HBS1-like protein (hbs1l) in Danio rerio

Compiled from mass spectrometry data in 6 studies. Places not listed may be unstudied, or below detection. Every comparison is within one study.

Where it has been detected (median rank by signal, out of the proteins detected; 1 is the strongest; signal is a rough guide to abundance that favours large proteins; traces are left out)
• embryo [no. 940 of 3800 (1 study)]
• liver [no. 2800 of 5200 (1 study)]
• sperm [no. 2800 of 4700 (1 study)]
• PAC2 cells [no. 3200 of 6400 (1 study)]
• atrium [no. 2900 of 5300 (1 study)]
• ventricle [no. 3100 of 5000 (1 study)]
• larval trunk [no. 4000 of 5700 (1 study)]